Doxorubicin-induced changes in nuclear phosphosites of human A549 lung adenocarcinoma cells

A549 cells carrying a non-targeting control siRNA were treated with 10 µM doxorubicin for 60 min or left untreated. Nuclear lysates were then enriched for phosphopeptides and measured by label-free mass spectrometry. Doxorubicin intercalates into DNA, poisons topoisomerase II and can evict histones, causing DNA double-strand breaks.

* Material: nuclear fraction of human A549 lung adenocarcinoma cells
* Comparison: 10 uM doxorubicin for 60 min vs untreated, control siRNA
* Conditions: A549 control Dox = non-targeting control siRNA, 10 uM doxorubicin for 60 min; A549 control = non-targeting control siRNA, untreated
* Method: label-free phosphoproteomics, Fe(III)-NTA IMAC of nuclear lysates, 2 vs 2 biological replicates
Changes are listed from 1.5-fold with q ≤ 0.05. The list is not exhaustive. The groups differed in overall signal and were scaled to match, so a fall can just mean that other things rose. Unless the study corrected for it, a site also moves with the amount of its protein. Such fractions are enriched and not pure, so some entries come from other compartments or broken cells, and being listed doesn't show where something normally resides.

Of 3899 phosphorylation sites compared, 5 were higher and none lower in “A549 control Dox” than in “A549 control”.

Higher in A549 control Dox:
gene,residue,accession,protein,fold,q
NUCKS1,S214,Q9H1E3,Nuclear ubiquitous casein and cyclin-dependent kinase substrate 1,95-fold,0.006
NUCKS1,S181,Q9H1E3,Nuclear ubiquitous casein and cyclin-dependent kinase substrate 1,76-fold,0.01
NUCKS1,S79,Q9H1E3,Nuclear ubiquitous casein and cyclin-dependent kinase substrate 1,33-fold,0.01
NUCKS1,S75,Q9H1E3,Nuclear ubiquitous casein and cyclin-dependent kinase substrate 1,33-fold,0.01
NUCKS1,S19,Q9H1E3,Nuclear ubiquitous casein and cyclin-dependent kinase substrate 1,27-fold,0.01

All of the strongest changes are sites on NUCKS1, an abundant HMG-like chromatin protein phosphorylated by CK2 and CDKs. They rise many-fold, and the same sites rise in U2OS cells given doxorubicin. Site intensities were not normalized to protein amount, so the increase could partly reflect more NUCKS1 in the soluble nuclear extract.